== B2R6P3 – cDNA, FLJ93047, highly similar to Homo sapiens matrix metallopeptidase 14 (membrane-inserted) (MMP14), mRNA in Homo sapiens ==

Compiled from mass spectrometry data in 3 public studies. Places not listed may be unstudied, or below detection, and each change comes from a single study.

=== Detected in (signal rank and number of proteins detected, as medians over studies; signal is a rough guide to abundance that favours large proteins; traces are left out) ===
coronary artery smooth muscle cells	#290 of 4000 (1 study)
craniopharyngioma	#1100 of 5300 (1 study)

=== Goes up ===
interleukin-4 (M2a polarisation) vs M-CSF-only control [surface proteins of human monocyte-derived macrophages differentiated in culture from CD14+ blood monocytes]: 3.5x (n=2)

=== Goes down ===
interferon gamma (M1 polarisation) vs M-CSF-only control [surface proteins of human monocyte-derived macrophages differentiated in culture from CD14+ blood monocytes]: 1.9x (n=2)